**alaS (Alanine--tRNA ligase) in Helicobacter pylori**

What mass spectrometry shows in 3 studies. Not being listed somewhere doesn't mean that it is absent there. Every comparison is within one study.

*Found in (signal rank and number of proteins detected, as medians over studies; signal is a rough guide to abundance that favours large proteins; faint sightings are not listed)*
cultured cells  rank 460 of 1100 (3 studies, 140 to 460)

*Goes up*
trypsin shaving vs no trypsin, 10 min, unfixed cells [shaving supernatant of live Helicobacter pylori strain J99 cells]: 3.5× (n=4)
trypsin shaving vs no trypsin, 20 min, unfixed cells [shaving supernatant of live Helicobacter pylori strain J99 cells]: 2.8× (n=4)
trypsin shaving vs no trypsin, 30 min, unfixed cells [shaving supernatant of live Helicobacter pylori strain J99 cells]: 3.3× (n=4)
trypsin shaving vs no trypsin, 10 min, PFA-fixed cells [shaving supernatant of live Helicobacter pylori strain J99 cells]: 1.9× (n=4)
trypsin shaving vs no trypsin, 30 min, PFA-fixed cells [shaving supernatant of live Helicobacter pylori strain J99 cells]: 1.9× (n=4)